## Pseudomonas putida ribF Riboflavin biosynthesis protein

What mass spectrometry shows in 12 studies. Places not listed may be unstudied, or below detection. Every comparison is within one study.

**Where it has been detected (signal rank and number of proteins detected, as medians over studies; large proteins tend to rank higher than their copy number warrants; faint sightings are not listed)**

  cultured cells  no. 1100 of 2100 (12 studies, middle half 1000 to 1200)

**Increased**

  p-coumarate added to D-alanine and L-malate vs D-alanine and L-malate alone [engineered Pseudomonas putida KT2440 strain grown in M9 minimal medium]: 1.5-fold (n=3)
  isoprenol vs no isoprenol [Pseudomonas putida KT2440 strain HGL0500 cultured in M9 glucose medium]: 2-fold (n=3)

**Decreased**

  acetate vs glucose as carbon source [Pseudomonas putida KT2440 wild-type strain cultures]: 2.6-fold (n=3)
  24 h vs 8 h in deepwell plates [Pseudomonas putida KT2440 engineered strain 2595]: 1.8-fold (n=3)